== Proteins in the detergent-soluble cellular fraction of human fetal prefrontal cortex cerebroids (rows 1–225 of 2711) ==

Cerebroids are three-dimensional ex vivo cultures cut from the dorsolateral prefrontal cortex of human fetuses at 11 to 14 weeks of gestation, and they keep the layered structure and mix of cell types of the developing cortex. These vehicle-treated cerebroids were the controls for an IL-17A exposure experiment that models maternal immune activation, and were harvested after eight days in culture. Proteins were separated in three sequential extraction steps, and this page covers the first step, a CHAPS detergent extract that holds most cellular proteins.

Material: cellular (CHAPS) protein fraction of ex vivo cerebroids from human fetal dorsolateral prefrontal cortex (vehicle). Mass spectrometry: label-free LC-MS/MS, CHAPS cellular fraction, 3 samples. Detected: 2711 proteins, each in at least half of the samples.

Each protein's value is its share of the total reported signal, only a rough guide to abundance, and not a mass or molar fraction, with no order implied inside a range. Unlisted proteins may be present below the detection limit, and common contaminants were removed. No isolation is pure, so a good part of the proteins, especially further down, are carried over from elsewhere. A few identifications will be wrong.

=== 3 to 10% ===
ACTB (Actin, cytoplasmic 1) [P60709]: annotated in: cytoplasm and cytoskeleton; H2AC18 (Histone H2A type 2-A) [Q6FI13]: annotated in: nucleus and chromosome; H2BC14 (Histone H2B type 1-M) [Q99879]: annotated in: nucleus and chromosome; H4C1 (Histone H4) [P62805]: annotated in: nucleus and chromosome; TUBA1B (Tubulin alpha-1B chain) [P68363]: annotated in: cytoplasm and cytoskeleton; TUBB2B (Tubulin beta-2B chain) [Q9BVA1]: annotated in: cytoplasm and cytoskeleton.

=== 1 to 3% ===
CKB (Creatine kinase B-type) [P12277]: annotated in: cytoplasm and cytosol; DPYSL2 (Dihydropyrimidinase-related protein 2) [A0A1C7CYX9]; DPYSL3 (Dihydropyrimidinase-related protein 3) [Q14195]: annotated in: cytoplasm and cell projection; GAPDH (Glyceraldehyde-3-phosphate dehydrogenase) [P04406]: annotated in: cytoplasm and cytosol; H1-4 (Histone H1.4) [P10412]: annotated in: nucleus and chromosome; H3C1 (Histone H3.1) [P68431]: annotated in: nucleus and chromosome; MAP1B (Microtubule-associated protein 1B) [P46821]: annotated in: cytoplasm and cytoskeleton.

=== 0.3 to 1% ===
ATP5F1B (ATP synthase F(1) complex subunit beta, mitochondrial) [P06576]: annotated in: mitochondrion; CALM2 (Calmodulin-2) [E7EMB3]; CFL1 (Cofilin-1) [E9PK25]; CRMP1 (Dihydropyrimidinase-related protein 1) [Q14194]: annotated in: cytoplasm and cytoskeleton; DPYSL5 (Dihydropyrimidinase-related protein 5) [Q9BPU6]: annotated in: cytoplasm; DYNC1H1 (Cytoplasmic dynein 1 heavy chain 1) [Q14204]: annotated in: cytoplasm and cytoskeleton; EEF1A1 (Elongation factor 1-alpha 1) [P68104]: annotated in: cytoplasm and nucleus; ENO1 (Alpha-enolase) [P06733]: annotated in: cytoplasm and cell membrane; EZR (Ezrin) [P15311]: annotated in: apical cell membrane and cell projection; FABP7 (Fatty acid-binding protein, brain) [O15540]: annotated in: cytoplasm; GDI1 (Rab GDP dissociation inhibitor alpha) [P31150]: annotated in: cytoplasm and Golgi; H1-5 (Histone H1.5) [P16401]: annotated in: nucleus and chromosome; HMGB1 (High mobility group protein B1) [P09429]: annotated in: nucleus and chromosome; HNRNPA1 (Heterogeneous nuclear ribonucleoprotein A1) [P09651]: annotated in: nucleus and cytoplasm; HNRNPA2B1 (Heterogeneous nuclear ribonucleoproteins A2/B1) [P22626]: annotated in: nucleus and nucleoplasm; HNRNPC (Heterogeneous nuclear ribonucleoproteins C1/C2) [B2R5W2]; HNRNPD (Heterogeneous nuclear ribonucleoprotein D0) [Q14103]: annotated in: nucleus and cytoplasm; HNRNPK (Heterogeneous nuclear ribonucleoprotein K) [P61978]: annotated in: cytoplasm and nucleus; HNRNPU (Heterogeneous nuclear ribonucleoprotein U) [Q00839]: annotated in: nucleus and chromosome; HSP90AA1 (Heat shock protein HSP 90-alpha) [P07900]: annotated in: nucleus and cytoplasm; HSP90AB1 (Heat shock protein HSP 90-beta) [P08238]: annotated in: cytoplasm and melanosome; HSPA1B (Heat shock 70 kDa protein 1B) [A0A0G2JIW1]; HSPA8 (Heat shock cognate 71 kDa protein) [P11142]: annotated in: cytoplasm and melanosome; HSPD1 (60 kDa heat shock protein, mitochondrial) [P10809]: annotated in: mitochondrion; LDHB (L-lactate dehydrogenase B chain) [P07195]: annotated in: cytoplasm and mitochondrion; NCL (Nucleolin) [P19338]: annotated in: nucleus and nucleolus; PKM (Pyruvate kinase PKM) [P14618]: annotated in: cytoplasm and nucleus; PPIA (Peptidyl-prolyl cis-trans isomerase A) [P62937]: annotated in: cytoplasm and secreted; PRDX1 (Peroxiredoxin-1) [Q06830]: annotated in: cytoplasm and melanosome.
PRDX2 (Peroxiredoxin-2) [P32119]: annotated in: cytoplasm; TKT (Transketolase) [P29401]; TPI1 (Triosephosphate isomerase) [P60174]: annotated in: cytoplasm; TUBB (Tubulin beta chain) [P07437]: annotated in: cytoplasm and cytoskeleton; TUBB3 (Tubulin beta-3 chain) [Q13509]: annotated in: cytoplasm and cytoskeleton; TUBB4B (Tubulin beta-4B chain) [P68371]: annotated in: cytoplasm and cytoskeleton; UCHL1 (Ubiquitin carboxyl-terminal hydrolase isozyme L1) [P09936]: annotated in: cytoplasm and endoplasmic reticulum; VIM (Vimentin) [P08670]: annotated in: cytoplasm and cytoskeleton; YWHAE (14-3-3 protein epsilon) [P62258]: annotated in: nucleus and cytoplasm; YWHAZ (14-3-3 protein zeta/delta) [P63104]: annotated in: cytoplasm and melanosome.

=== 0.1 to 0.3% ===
ALDOA (Fructose-bisphosphate aldolase A) [P04075]: annotated in: cytoplasm and myofibril; ANP32A (Acidic leucine-rich nuclear phosphoprotein 32 family member A) [P39687]: annotated in: nucleus and cytoplasm; ATP5F1A (ATP synthase F(1) complex subunit alpha, mitochondrial) [P25705]: annotated in: mitochondrion and cell membrane; BASP1 (Brain acid soluble protein 1) [P80723]: annotated in: cell membrane and cell projection; CALR (Calreticulin) [P27797]: annotated in: endoplasmic reticulum and cytoplasm; CCT2 (T-complex protein 1 subunit beta) [P78371]: annotated in: cytoplasm; CCT3 (T-complex protein 1 subunit gamma) [P49368]: annotated in: cytoplasm; CCT5 (T-complex protein 1 subunit epsilon) [P48643]: annotated in: cytoplasm and cytoskeleton; CCT6A (T-complex protein 1 subunit zeta) [P40227]: annotated in: cytoplasm; CCT8 (T-complex protein 1 subunit theta) [P50990]: annotated in: cytoplasm and cytoskeleton.
CLTC (Clathrin heavy chain) [A0A087WVQ6]; DDAH2 (Putative hydrolase DDAH2) [O95865]: annotated in: cytoplasm and mitochondrion; DDX17 (Probable ATP-dependent RNA helicase DDX17) [A0A1W2PQ51]; DDX39B (Spliceosome RNA helicase DDX39B) [Q13838]: annotated in: nucleus and cytoplasm; DHX9 (ATP-dependent RNA helicase A) [Q08211]: annotated in: nucleus and nucleoplasm; EEF1G (Elongation factor 1-gamma) [P26641]; EEF2 (Elongation factor 2) [P13639]: annotated in: cytoplasm and nucleus; EIF4A1 (Eukaryotic initiation factor 4A-I) [P60842]: annotated in: cytoplasm and perinuclear region; ENO2 (Gamma-enolase) [P09104]: annotated in: cytoplasm and cell membrane; FABP5 (Fatty acid-binding protein 5) [Q01469]: annotated in: cytoplasm and nucleus.
FASN (Fatty acid synthase) [P49327]: annotated in: cytoplasm and melanosome; FSCN1 (Fascin) [Q16658]: annotated in: cytoplasm and cytosol; GANAB (Neutral alpha-glucosidase AB) [Q14697]: annotated in: endoplasmic reticulum and Golgi; GNAI2 (Guanine nucleotide-binding protein G(i) subunit alpha-2) [P04899]: annotated in: cytoplasm and cytoskeleton; GNB1 (Guanine nucleotide-binding protein G(I)/G(S)/G(T) subunit beta-1) [P62873]; GSTP1 (Glutathione S-transferase P) [P09211]: annotated in: cytoplasm and mitochondrion; H1-0 (Histone H1.0) [P07305]: annotated in: nucleus and chromosome; H1-10 (Histone H1.10) [Q92522]: annotated in: nucleus and chromosome; H2AC4 (Histone H2A type 1-B/E) [P04908]: annotated in: nucleus and chromosome; H2BC11 (Histone H2B type 1-J) [P06899]: annotated in: nucleus and chromosome.
HMGB2 (High mobility group protein B2) [P26583]: annotated in: nucleus and chromosome; HNRNPA3 (Heterogeneous nuclear ribonucleoprotein A3) [P51991]: annotated in: nucleus; HNRNPAB (Heterogeneous nuclear ribonucleoprotein A/B) [D6RBZ0]; HNRNPL (Heterogeneous nuclear ribonucleoprotein L) [P14866]: annotated in: nucleus and nucleoplasm; HNRNPR (Heterogeneous nuclear ribonucleoprotein R) [O43390]: annotated in: nucleus and microsome; HSP90B1 (Endoplasmin) [P14625]: annotated in: endoplasmic reticulum and sarcoplasmic reticulum lumen; HSPA5 (Endoplasmic reticulum chaperone BiP) [P11021]: annotated in: endoplasmic reticulum and melanosome; IDH1 (Isocitrate dehydrogenase [NADP] cytoplasmic) [O75874]: annotated in: cytoplasm and cytosol; IDH2 (Isocitrate dehydrogenase [NADP], mitochondrial) [P48735]: annotated in: mitochondrion; ILF3 (Interleukin enhancer-binding factor 3) [Q12906]: annotated in: nucleus and nucleolus.
LDHA (L-lactate dehydrogenase A chain) [P00338]: annotated in: cytoplasm; LMNB1 (Lamin-B1) [P20700]: annotated in: nucleus; MACROH2A1 (Core histone macro-H2A.1) [O75367]: annotated in: nucleus and chromosome; MACROH2A2 (Core histone macro-H2A.2) [Q9P0M6]: annotated in: nucleus and chromosome; MAP2 (Microtubule-associated protein 2) [P11137]: annotated in: cytoplasm and cytoskeleton; MARCKS (Myristoylated alanine-rich C-kinase substrate) [P29966]: annotated in: cell membrane and cytoplasm; MDH1 (Malate dehydrogenase, cytoplasmic) [P40925]: annotated in: cytoplasm and cytosol; MDH2 (Malate dehydrogenase, mitochondrial) [P40926]: annotated in: mitochondrion; MYH10 (Myosin-10) [P35580]: annotated in: cell projection and lamellipodium; NCAM1 (Neural cell adhesion molecule 1) [A0A087WX77].
NME1-NME2 (Nucleoside diphosphate kinase) [Q32Q12]; NONO (Non-POU domain-containing octamer-binding protein) [Q15233]: annotated in: nucleus and nucleolus; NPM1 (Nucleophosmin) [P06748]: annotated in: nucleus and nucleolus; PAFAH1B3 (Platelet-activating factor acetylhydrolase IB subunit alpha1) [Q15102]: annotated in: cytoplasm; PARP1 (Poly [ADP-ribose] polymerase 1) [P09874]: annotated in: chromosome and nucleus; PDIA3 (Protein disulfide-isomerase A3) [P30101]: annotated in: endoplasmic reticulum and melanosome; PEBP1 (Phosphatidylethanolamine-binding protein 1) [P30086]: annotated in: cytoplasm; PGAM1 (Phosphoglycerate mutase 1) [P18669]; PGD (6-phosphogluconate dehydrogenase, decarboxylating) [P52209]: annotated in: cytoplasm; PGK1 (Phosphoglycerate kinase 1) [P00558]: annotated in: cytoplasm and cytosol.
PHGDH (D-3-phosphoglycerate dehydrogenase) [O43175]; PPA1 (Inorganic pyrophosphatase) [Q15181]: annotated in: cytoplasm; PRKDC (DNA-dependent protein kinase catalytic subunit) [P78527]: annotated in: nucleus and nucleolus; PSMB1 (Proteasome subunit beta type-1) [P20618]: annotated in: cytoplasm and nucleus; RAN (GTP-binding nuclear protein Ran) [J3KQE5]; RBBP4 (Histone-binding protein RBBP4) [Q09028]: annotated in: nucleus and chromosome; SEPT11 (Septin-11) [D6RER5]; SET (Protein SET) [Q01105]: annotated in: cytoplasm and cytosol; SFPQ (Splicing factor, proline- and glutamine-rich) [P23246]: annotated in: nucleus and cytoplasm; SPTAN1 (Spectrin alpha chain, non-erythrocytic 1) [A0A0D9SGF6].
SRSF1 (Serine/arginine-rich-splicing factor 1) [J3KTL2]; ST13 (Hsc70-interacting protein) [P50502]: annotated in: cytoplasm; STIP1 (Stress-induced-phosphoprotein 1) [P31948]: annotated in: cytoplasm and nucleus; STMN1 (Stathmin) [P16949]: annotated in: cytoplasm and cytoskeleton; TF (Serotransferrin) [P02787]: annotated in: secreted; TPM3 (Tropomyosin alpha-3 chain) [A0A087WWU8]; TUBA1A (Tubulin alpha-1A chain) [Q71U36]: annotated in: cytoplasm and cytoskeleton; UBA1 (Ubiquitin-like modifier-activating enzyme 1) [P22314]: annotated in: cytoplasm and mitochondrion; VCP (Transitional endoplasmic reticulum ATPase) [P55072]: annotated in: cytoplasm and cytosol; XRCC5 (X-ray repair cross-complementing protein 5) [P13010]: annotated in: nucleus and nucleolus.
XRCC6 (X-ray repair cross-complementing protein 6) [P12956]: annotated in: nucleus and chromosome; YWHAB (14-3-3 protein beta/alpha) [P31946]: annotated in: cytoplasm and melanosome; YWHAG (14-3-3 protein gamma) [P61981]: annotated in: cytoplasm and cytosol; YWHAQ (14-3-3 protein theta) [P27348]: annotated in: cytoplasm.

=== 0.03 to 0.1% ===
ACAT2 (Acetyl-CoA acetyltransferase, cytosolic) [Q9BWD1]: annotated in: cytoplasm and cytosol; ACLY (ATP-citrate synthase) [P53396]: annotated in: cytoplasm and cytosol; ACO2 (Aconitate hydratase, mitochondrial) [A2A274]; ACTR1A (Alpha-centractin) [P61163]: annotated in: cytoplasm and cytoskeleton; ANXA6 (Annexin A6) [P08133]: annotated in: cytoplasm and melanosome; ARHGDIA (Rho GDP-dissociation inhibitor 1) [P52565]: annotated in: cytoplasm; ATP1A3 (Sodium/potassium-transporting ATPase subunit alpha-3) [P13637]: annotated in: cell membrane; CAND1 (Cullin-associated NEDD8-dissociated protein 1) [Q86VP6]: annotated in: cytoplasm and nucleus; CANX (Calnexin) [P27824]: annotated in: endoplasmic reticulum and mitochondrion; CCT4 (T-complex protein 1 subunit delta) [P50991]: annotated in: cytoplasm and melanosome; CCT7 (T-complex protein 1 subunit eta) [Q99832]: annotated in: cytoplasm; CORO1C (Coronin-1C) [Q9ULV4]: annotated in: cell membrane and cell projection; DBN1 (Drebrin) [Q16643]: annotated in: cytoplasm and cell projection; DCTN2 (Dynactin subunit 2) [Q13561]: annotated in: cytoplasm and cytoskeleton; DCX (Neuronal migration protein doublecortin) [A0A1B0GWD1]; DPYSL4 (Dihydropyrimidinase-related protein 4) [O14531]: annotated in: cytoplasm; EIF5A (Eukaryotic translation initiation factor 5A-1) [P63241]: annotated in: cytoplasm and nucleus; EPB41L3 (Band 4.1-like protein 3) [A0A0A0MRA8]; FKBP4 (Peptidyl-prolyl cis-trans isomerase FKBP4) [Q02790]: annotated in: cytoplasm and cytosol; FLNA (Filamin-A) [P21333]: annotated in: cytoplasm and cell cortex; FUBP1 (Far upstream element-binding protein 1) [Q96AE4]: annotated in: nucleus.
GAP43 (Neuromodulin) [P17677]: annotated in: cell membrane and cell projection; GARS1 (Glycine--tRNA ligase) [P41250]: annotated in: cytoplasm and cell projection; GDI2 (Rab GDP dissociation inhibitor beta) [P50395]: annotated in: cytoplasm and membrane; GLO1 (Lactoylglutathione lyase) [Q04760]; GNAO1 (Guanine nucleotide-binding protein G(o) subunit alpha) [P09471]: annotated in: cell membrane and membrane; GPI (Glucose-6-phosphate isomerase) [A0A0A0MTS2]; H2AZ1 (Histone H2A.Z) [P0C0S5]: annotated in: nucleus and chromosome; HBA1 (Hemoglobin subunit alpha) [P69905]; HMGB3 (High mobility group protein B3) [O15347]: annotated in: nucleus and chromosome; HMGN2 (Non-histone chromosomal protein HMG-17) [P05204]: annotated in: nucleus and cytoplasm; HNRNPH1 (Heterogeneous nuclear ribonucleoprotein H) [G8JLB6]; HNRNPM (Heterogeneous nuclear ribonucleoprotein M) [P52272]: annotated in: nucleus and nucleolus; HP1BP3 (Heterochromatin protein 1-binding protein 3) [Q5SSJ5]: annotated in: nucleus and chromosome; HSPA4 (Heat shock 70 kDa protein 4) [P34932]: annotated in: cytoplasm; HSPA9 (Stress-70 protein, mitochondrial) [P38646]: annotated in: mitochondrion and nucleus; IGF2BP3 (Insulin-like growth factor 2 mRNA-binding protein 3) [O00425]: annotated in: nucleus and cytoplasm; ILF2 (Interleukin enhancer-binding factor 2) [Q12905]: annotated in: nucleus and nucleolus; KHSRP (Far upstream element-binding protein 2) [Q92945]: annotated in: nucleus and cytoplasm; KIF5C (Kinesin heavy chain isoform 5C) [O60282]: annotated in: cytoplasm and cytoskeleton; KPNB1 (Importin subunit beta-1) [Q14974]: annotated in: cytoplasm and nucleus; MAPRE1 (Microtubule-associated protein RP/EB family member 1) [Q15691]: annotated in: cytoplasm and cytoskeleton.
MAPT (Microtubule-associated protein) [A0A0G2JMX7]; MARCKSL1 (MARCKS-related protein) [P49006]: annotated in: cytoplasm and cytoskeleton; MSN (Moesin) [P26038]: annotated in: cell membrane and cytoplasm; NAP1L1 (Nucleosome assembly protein 1-like 1) [P55209]: annotated in: nucleus and melanosome; NASP (Nuclear autoantigenic sperm protein) [P49321]: annotated in: cytoplasm and nucleus; NES (Nestin) [P48681]; NPEPPS (Puromycin-sensitive aminopeptidase) [P55786]: annotated in: cytoplasm and cytosol; P4HB (Protein disulfide-isomerase) [P07237]: annotated in: endoplasmic reticulum and melanosome; PABPC1 (Polyadenylate-binding protein 1) [P11940]: annotated in: cytoplasm and stress granule; PAFAH1B1 (Platelet-activating factor acetylhydrolase IB subunit beta) [P43034]: annotated in: cytoplasm and cytoskeleton; PAK2 (Serine/threonine-protein kinase PAK 2) [Q13177]: annotated in: cytoplasm and nucleus; PARK7 (Parkinson disease protein 7) [Q99497]: annotated in: cell membrane and cytoplasm; PDIA6 (Protein disulfide-isomerase A6) [Q15084]: annotated in: endoplasmic reticulum and cell membrane; PEA15 (Astrocytic phosphoprotein PEA-15) [Q15121]: annotated in: cytoplasm; PFN1 (Profilin-1) [P07737]: annotated in: cytoplasm and cytoskeleton; PPIB (Peptidyl-prolyl cis-trans isomerase B) [P23284]: annotated in: virion and endoplasmic reticulum; PPP1CB (Serine/threonine-protein phosphatase PP1-beta catalytic subunit) [P62140]: annotated in: cytoplasm and nucleus; PPP2R1A (Serine/threonine-protein phosphatase 2A 65 kDa regulatory subunit A alpha isoform) [P30153]: annotated in: cytoplasm and nucleus; PRDX5 (Peroxiredoxin-5, mitochondrial) [P30044]: annotated in: mitochondrion and cytoplasm; PSAT1 (Phosphoserine aminotransferase) [Q9Y617]; PSIP1 (PC4 and SFRS1-interacting protein) [O75475]: annotated in: nucleus.
PSMA7 (Proteasome subunit alpha type-7) [O14818]: annotated in: cytoplasm and nucleus; PTMS (Parathymosin) [F5GXR3]; RAB10 (Ras-related protein Rab-10) [P61026]: annotated in: cytoplasmic vesicle membrane and Golgi; RAB11B (Ras-related protein Rab-11B) [Q15907]: annotated in: recycling endosome membrane and cytoplasmic vesicle; RBMX (RNA-binding motif protein, X chromosome) [P38159]: annotated in: nucleus; RPLP2 (Large ribosomal subunit protein P2) [P05387]; RPS3A (Small ribosomal subunit protein eS1) [P61247]: annotated in: cytoplasm and nucleus; RPSA (40S ribosomal protein SA) [A0A0C4DG17]; RTN4 (Reticulon-4) [Q9NQC3]: annotated in: endoplasmic reticulum and cell membrane; SARS (Serine--tRNA ligase, cytoplasmic) [Q5T5C7]; SCRN1 (Secernin-1) [Q12765]: annotated in: cytoplasm; SEPTIN2 (Septin-2) [Q15019]: annotated in: cytoplasm and cytoskeleton; SF3B3 (Splicing factor 3B subunit 3) [Q15393]: annotated in: nucleus; SPTBN1 (Spectrin beta chain, non-erythrocytic 1) [Q01082]: annotated in: cytoplasm and cytoskeleton; SRSF3 (Serine/arginine-rich splicing factor 3) [P84103]: annotated in: nucleus and cytoplasm; STXBP1 (Syntaxin-binding protein 1) [P61764]: annotated in: cytoplasm and cytosol; SYNCRIP (Heterogeneous nuclear ribonucleoprotein Q) [O60506]: annotated in: cytoplasm and microsome; TALDO1 (Transaldolase) [P37837]: annotated in: nucleus and cytoplasm; TBCA (Tubulin-specific chaperone A) [O75347]: annotated in: cytoplasm and cytoskeleton; TCP1 (T-complex protein 1 subunit alpha) [P17987]: annotated in: cytoplasm and cytosol; TMPO (Lamina-associated polypeptide 2, isoforms beta/gamma) [P42167]: annotated in: nucleus and cytoplasm.
TOP2B (DNA topoisomerase 2-beta) [Q02880]: annotated in: nucleus and nucleolus; TRIM28 (Transcription intermediary factor 1-beta) [Q13263]: annotated in: nucleus; TUBB4A (Tubulin beta-4A chain) [P04350]: annotated in: cytoplasm and cytoskeleton; TUFM (Elongation factor Tu, mitochondrial) [P49411]: annotated in: mitochondrion; YBX1 (Y-box-binding protein 1) [P67809]: annotated in: cytoplasm and nucleus.

Cytoskeletal proteins and core histones lead the list, as is typical of whole-cell extracts. Many of the most abundant proteins are characteristic of developing nervous tissue: brain creatine kinase, the collapsin response mediator proteins DPYSL2, DPYSL3, DPYSL5 and CRMP1, neuronal beta-III tubulin, MAP1B, UCHL1, and the radial glia marker FABP7.